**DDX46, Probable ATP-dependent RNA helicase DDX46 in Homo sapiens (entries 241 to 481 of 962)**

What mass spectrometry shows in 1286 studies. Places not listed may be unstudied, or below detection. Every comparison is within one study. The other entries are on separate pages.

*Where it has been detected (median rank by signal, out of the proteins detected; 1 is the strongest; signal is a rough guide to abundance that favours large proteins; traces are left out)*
  MIA PaCa-2 cells | #700 of 5100 (13 studies, middle half 630 to 900)
  neural stem cells | #900 of 8400 (2 studies, 760 to 1100)
  SEM cells | #890 of 8100 (1 study)
  dermal microvascular endothelial cells | #810 of 6700 (2 studies, 310 to 1300)
  Jurkat cells | #710 of 5000 (18 studies, middle half 450 to 940)
  HBEC3-KT cells | #680 of 4600 (1 study)
  Panc-1 cells | #730 of 5300 (9 studies, middle half 620 to 830)
  diffuse intrinsic pontine glioma cells | #510 of 2600 (1 study)
  MOLT-16 cells | #580 of 3400 (1 study)
  Huh7 cells | #840 of 7000 (12 studies, middle half 590 to 1100)
  B cells | #700 of 4900 (2 studies, 230 to 1200)
  LOUCY cells | #610 of 3600 (1 study)
  NCI-H1975 cells | #750 of 5500 (2 studies, 410 to 1100)
  MM.1S cells | #760 of 5600 (8 studies, middle half 500 to 880)
  ovarian carcinoma | #670 of 4400 (1 study)
  ovarian tumor | #870 of 7300 (3 studies, 690 to 1300)
  22Rv1 cells | #730 of 5100 (8 studies, middle half 630 to 1100)
  NT2-D1 cells | #710 of 4800 (1 study)
  BT-20 cells | #800 of 6000 (2 studies, 260 to 1300)
  RERF-LC-KJ cells | #590 of 3300 (1 study)
  SK-N-BE(2) cells | #830 of 6600 (2 studies, 550 to 1100)
  bone marrow mesenchymal progenitor cells | #610 of 3500 (1 study)
  KG-1 cells | #800 of 6000 (1 study)
  OCI cells | #560 of 2900 (1 study)
  MCF7 cells | #660 of 4000 (37 studies, middle half 440 to 880)
  articular chondrocytes | #890 of 7200 (1 study)
  MKL-1 cells (Homo sapiens with Merkel cell polyomavirus) | #650 of 3900 (1 study)
  osteoblasts | #880 of 7100 (1 study)
  RMG-1 cells | #530 of 2500 (1 study)
  HD-MB03 cells | #690 of 4300 (2 studies, 620 to 760)
  SW620 cells | #740 of 5000 (6 studies, 370 to 1100)
  blood serum | #320 of 900 (2 studies, 170 to 460)
  DKFZ-BT66 cells | #800 of 5700 (1 study)
  HAP1 cells | #880 of 7000 (12 studies, middle half 400 to 1100)
  A431/CCKBR cells | #630 of 3500 (1 study)
  DLD-1 cells | #660 of 3800 (9 studies, middle half 650 to 800)
  telencephalic organoids | #820 of 5900 (1 study)
  LM3 cells | #780 of 5300 (1 study)
  BeWo b30 cells | #680 of 4000 (1 study)
  bone marrow mesenchymal stem cells | #800 of 5500 (2 studies, 770 to 840)
  endothelial cells | #710 of 4300 (1 study)
  MNT-1 cells | #820 of 5800 (2 studies, 500 to 1200)
  MO3.13 cells | #450 of 1700 (3 studies, 430 to 1100)
  KM12C cells | #900 of 6800 (1 study)
  LUHMES cells | #750 of 4700 (2 studies, 510 to 990)
  NB1 cells | #1000 of 8300 (2 studies, 350 to 1700)
  valve interstitial cells | #960 of 7600 (1 study)
  A2780 cells | #870 of 6100 (4 studies, 730 to 1100)
  nasal mucosa | #700 of 4000 (1 study)
  2102Ep cells | #630 of 3200 (1 study)
  iPSC-derived podocytes | #650 of 3400 (1 study)
  OVCAR-3 cells | #1000 of 8700 (2 studies, 720 to 1400)
  SUIT-2.028 cells | #470 of 1700 (1 study)
  UPMM3 cells | #640 of 3200 (1 study)
  MV4-11 cells | #900 of 6300 (6 studies, 520 to 1800)
  KG-1a cells | #880 of 6000 (1 study)
  BT12 cells | #550 of 2400 (1 study)
  VCaP cells | #900 of 6300 (2 studies, 780 to 1000)
  Ramos cells | #760 of 4500 (5 studies, 430 to 1000)
  OKF6/TERT1 cells | #740 of 4100 (1 study)
  Caco-2 cells | #800 of 4900 (6 studies, 480 to 1300)
  HaCaT cells | #720 of 3900 (7 studies, 510 to 1400)
  activated CD4+ T cells | #680 of 3400 (1 study)
  SaOS-2 cells | #960 of 7000 (1 study)
  AsPC-1 cells | #730 of 4000 (3 studies, 690 to 1200)
  DKFZ-BT40 cells | #870 of 5600 (1 study)
  trophoblast stem cells | #840 of 5200 (2 studies, 530 to 1100)
  H460 cells | #800 of 4800 (2 studies, 570 to 1000)
  HBLAK cells | #580 of 2400 (1 study)
  NCI-H838 cells | #660 of 3100 (1 study)
  T47D cells | #770 of 4300 (8 studies, middle half 430 to 1000)
  SK-N-SH cells (Homo sapiens with Japanese encephalitis virus) | #670 of 3200 (1 study)
  SK-MEL-147 cells | #1100 of 8000 (1 study)
  LNCaP cells | #750 of 4000 (7 studies, 600 to 1500)
  SNU-387 cells | #940 of 6300 (2 studies, 540 to 1300)
  mesenchymal stem cells | #940 of 6300 (3 studies, 490 to 2000)
  WaGa cells (Homo sapiens with Merkel cell polyomavirus) | #770 of 4200 (1 study)
  ECRF24 cells | #690 of 3300 (1 study)
  Huh7 cells (Homo sapiens with SARS coronavirus) | #960 of 6500 (1 study)
  cerebral organoids | #910 of 5700 (8 studies, middle half 760 to 1200)
  SH-SY5Y cells | #1000 of 7100 (16 studies, middle half 570 to 1300)
  cortical organoids | #840 of 4900 (4 studies, 400 to 1200)
  LNCaP-abl cells | #520 of 1900 (1 study)
  OE33 cells | #810 of 4600 (2 studies, 790 to 840)
  differentiated neural progenitor cells | #930 of 5900 (1 study)
  AML blasts | #860 of 5000 (1 study)
  U2OS cells | #840 of 4800 (18 studies, middle half 680 to 1100)
  trophectoderm-like cells | #1100 of 8600 (1 study)
  HFE145 cells | #590 of 2400 (1 study)
  A375R cells | #910 of 5600 (1 study)
  AML cells | #930 of 5800 (4 studies, 200 to 1400)
  lentoid bodies | #1100 of 8700 (1 study)
  chronic lymphocytic leukemia cells | #750 of 3800 (3 studies, 610 to 940)
  MCF10A cells | #820 of 4500 (10 studies, middle half 640 to 1200)
  HT-1080 cells | #830 of 4600 (4 studies, 340 to 1500)
  MFM223 and MDA-MB-231 cells | #1000 of 6900 (1 study)
  HFF-1 cells (Homo sapiens with Human betaherpesvirus 5) | #870 of 5100 (1 study)
  C-33 A cells | #450 of 1400 (1 study)
  SK-N-SH cells (Homo sapiens with West Nile virus) | #700 of 3200 (1 study)
  foreskin fibroblasts | #880 of 5100 (2 studies, 400 to 1400)
  spleen | #700 of 3200 (1 study)
  OVSAHO cells | #870 of 5000 (1 study)
  induced regulatory T cells | #730 of 3500 (1 study)
  HepG2 cells | #930 of 5700 (20 studies, middle half 660 to 1400)
  neuroblastoma cells | #640 of 2700 (2 studies, 480 to 800)
  ACHN cells | #720 of 3400 (1 study)
  Caki-2 cells | #710 of 3300 (1 study)
  RPMI-8226 cells | #860 of 4900 (3 studies, 320 to 1300)
  SK-N-SH cells | #720 of 3300 (1 study)
  T cells | #780 of 3900 (6 studies, 490 to 1100)
  VL-17A cells | #980 of 6100 (1 study)
  HT-29 cells | #1100 of 7100 (6 studies, 110 to 1600)
  HUVEC-CS cells | #970 of 5900 (1 study)
  KM12SM cells | #1000 of 6700 (1 study)
  NCI-H23 cells | #930 of 5400 (2 studies, 890 to 980)
  OV81.2 cells | #1100 of 7200 (1 study)
  HSMM-C3 cells | #830 of 4100 (1 study)
  CD8+ CAR-T cells | #1000 of 6400 (1 study)
  pancreatic stellate cells | #840 of 4200 (1 study)
  iPS cells | #750 of 3400 (5 studies, 450 to 1300)
  colorectal cancer organoids | #1000 of 6200 (3 studies, 240 to 1100)
  neural progenitor cells | #990 of 5700 (5 studies, 490 to 1100)
  CaOV3 cells | #930 of 5000 (1 study)
  neurons | #990 of 5800 (1 study)
  lung adenocarcinoma cells | #1100 of 7100 (2 studies, 170 to 2000)
  A549 cells (Homo sapiens with Severe acute respiratory syndrome coronavirus 2) | #840 of 4100 (4 studies, 230 to 1400)
  WPMY-1 cells | #740 of 3100 (1 study)
  PeTa cells | #810 of 3700 (1 study)
  AGS cells | #980 of 5300 (3 studies, 600 to 1300)
  SUP-T1 cells | #700 of 2700 (2 studies, 440 to 960)
  H4 neuroglioma cells | #800 of 3500 (1 study)
  peripheral blood leukocytes | #870 of 4100 (1 study)
  PC-3 and PC-3M cells | #700 of 2600 (1 study)
  WM-266-4 cells | #680 of 2500 (1 study)
  A1847 cells | #910 of 4400 (1 study)
  N/TERT keratinocytes | #940 of 4700 (1 study)
  iPSC-derived microglia | #1100 of 6700 (2 studies, 440 to 1800)
  PC-3 cells | #1000 of 5200 (9 studies, middle half 960 to 1500)
  proximal tubular epithelial cells | #1100 of 6400 (1 study)
  induced neurons | #1100 of 5900 (5 studies, 410 to 1200)
  HMC3 cells | #1300 of 8100 (2 studies, 770 to 1700)
  colon cancer cells | #1100 of 6100 (1 study)
  honeycomb cyst airway | #830 of 3500 (1 study)
  OPM-2 cells | #1300 of 8100 (1 study)
  pancreatic tumor | #1300 of 8200 (2 studies, 1200 to 1300)
  mesangial cells | #1200 of 6800 (1 study)
  brain microvascular endothelial cells | #980 of 4900 (5 studies, 820 to 1600)
  double-positive cells | #1100 of 5800 (1 study)
  liver spheroids | #1100 of 5900 (1 study)
  NUGC-4 cells | #680 of 2300 (1 study)
  H1299 cells | #1200 of 7300 (3 studies, 1200 to 2300)
  ventricular zone | #720 of 2600 (1 study)
  dermal lymphatic endothelial cells | #970 of 4600 (1 study)
  pancreatic duct-like organoids | #1000 of 5200 (2 studies, 510 to 1500)
  iPSC-derived endothelial cells | #1200 of 6700 (1 study)
  MEG-01 cells | #1200 of 7300 (2 studies, 860 to 1600)
  H1975 cells | #780 of 3000 (1 study)
  NCI-H292 cells | #640 of 2000 (1 study)
  bone marrow leukemic blasts | #660 of 2200 (1 study)
  SUIT-2 cells | #690 of 2300 (2 studies, 640 to 730)
  intrahepatic cholangiocarcinoma cell lines | #740 of 2700 (1 study)
  UPMM2 cells | #780 of 3000 (1 study)
  JHOC-5 cells | #1200 of 6900 (2 studies)
  thymus | #800 of 3100 (1 study)
  prefrontal cortex | #1300 of 8500 (1 study)
  OMM2.5 cells | #840 of 3400 (1 study)
  SK-BR-3 cells | #1100 of 5700 (2 studies, 550 to 1600)
  H292 cells | #590 of 1700 (1 study)
  SW48 cells | #840 of 3400 (1 study)
  BLM cells | #1300 of 7700 (1 study)
  SCC61 cells | #840 of 3300 (1 study)
  LP-1 cells | #1300 of 8100 (1 study)
  SK-OV-3 cells | #980 of 4400 (4 studies, 690 to 1400)
  cortical plate | #750 of 2600 (1 study)
  HPNE cells | #1000 of 4900 (1 study)
  aortic endothelial cells | #1200 of 6100 (2 studies, 640 to 1700)
  U251 cells | #1100 of 5400 (3 studies, 790 to 1100)
  leukemic stem/progenitor cells | #1300 of 7800 (1 study)
  neural stem cell spheroids | #770 of 2600 (1 study)
  pluripotent stem cells | #1100 of 5600 (1 study)
  mobilized peripheral blood CD34+ cells | #1400 of 8300 (1 study)
  Patu-T cells | #780 of 2800 (1 study)
  RD cells | #1300 of 7700 (2 studies, 970 to 1700)
  EGI-1 cells | #1100 of 5800 (1 study)
  ChiPS4 cells | #930 of 3900 (1 study)
  JSQ-3 cells | #860 of 3300 (1 study)
  skin-derived mast cells | #960 of 4100 (1 study)
  fibroblasts | #1100 of 5700 (6 studies, 410 to 2400)
  iPSC-derived dopaminergic neurons | #1400 of 8800 (1 study)
  epidermis | #750 of 2400 (2 studies, 230 to 1300)
  ES-2 cells | #1100 of 4800 (1 study)
  RH36 cells | #990 of 4300 (1 study)
  A549-ACE2 cells (Homo sapiens with Severe acute respiratory syndrome-related coronavirus) | #1100 of 5700 (1 study)
  HGEK-16 gingival keratinocytes | #850 of 3100 (1 study)
  enteroids | #1200 of 6300 (1 study)
  umbilical cord blood | #720 of 2200 (1 study)
  H1688 cells | #720 of 2200 (1 study)
  patient-derived glioblastoma cells | #980 of 4100 (1 study)
  HMy2.C1R cells | #1400 of 7700 (1 study)
  tumor-associated macrophages | #1100 of 4700 (2 studies, 720 to 1400)
  kidney tubules | #1100 of 5000 (1 study)
  RPTEC/TERT1 cells | #900 of 3300 (2 studies, 860 to 940)
  exocrine pancreas | #1200 of 5800 (2 studies, 700 to 1700)
  AC16 cells | #1300 of 6500 (2 studies, 1000 to 1500)
  143B cells | #1100 of 4500 (1 study)
  transplanted colon organoids | #1100 of 4700 (1 study)
  nasal epithelium ALI culture | #1000 of 4300 (1 study)
  NCI-H1650 cells | #920 of 3300 (1 study)
  CD4+ CAR-T cells | #1100 of 5100 (1 study)
  BE(2)-C cells | #1200 of 5400 (2 studies, 960 to 1400)
  H441 cells | #1400 of 7600 (3 studies, 580 to 1700)
  iPSC-derived cardiomyocyte differentiation culture | #1100 of 4400 (1 study)
  nasal epithelium ALI culture (Homo sapiens with Severe acute respiratory syndrome coronavirus 2) | #1100 of 4300 (1 study)
  IGROV1 cells | #1200 of 5200 (1 study)
  ERα-CALUX cells | #1100 of 4700 (1 study)
  VM-Cub-1 cells | #790 of 2400 (1 study)
  lung tumor | #1100 of 4700 (5 studies, 530 to 3900)
  DU145 cells | #1300 of 6200 (2 studies, 1200 to 1400)
  adrenal gland | #1400 of 6900 (2 studies, 1200 to 1500)
  A431 cells | #1300 of 6200 (4 studies, 810 to 1500)
  iPSC-derived cardiomyocytes | #1100 of 4600 (8 studies, middle half 910 to 1400)
  Caki-1 cells | #860 of 2800 (2 studies, 650 to 1100)
  glioma stem cells | #1400 of 7000 (3 studies, 330 to 1600)
  NIH:OVCAR-3 cells | #1200 of 4900 (1 study)
  breast tumor | #1100 of 4400 (6 studies, 840 to 1500)
  HPAF-II cells | #1000 of 3800 (2 studies, 880 to 1200)
  CD4+ T cells | #1200 of 5200 (4 studies, 520 to 1700)
  colon organoids | #960 of 3300 (3 studies, 440 to 1300)
  HEL cells | #1200 of 5500 (1 study)
  THP-1 macrophages | #1200 of 4800 (8 studies, middle half 690 to 1400)
  triple-negative breast cancer cells | #800 of 2300 (1 study)
  PL45 cells | #840 of 2500 (1 study)
  SK-N-BE(2)-C cells | #1200 of 4700 (1 study)
  vertebra bone marrow | #1200 of 5400 (1 study)
  pluripotent stem cell-derived neurons | #1100 of 4100 (1 study)
  HGEK-16 gingival keratinocytes (Homo sapiens with Aggregatibacter aphrophilus with Aggregatibacter actinomycetemcomitans) | #980 of 3300 (1 study)
  hepatic stellate cells | #1400 of 6400 (1 study)
  epidermal keratinocytes | #990 of 3400 (2 studies, 930 to 1100)
  CD34+ bone marrow cells | #1100 of 4100 (1 study)
  HPAC cells | #840 of 2400 (3 studies, 520 to 950)
  UMRC-2 cells | #840 of 2400 (1 study)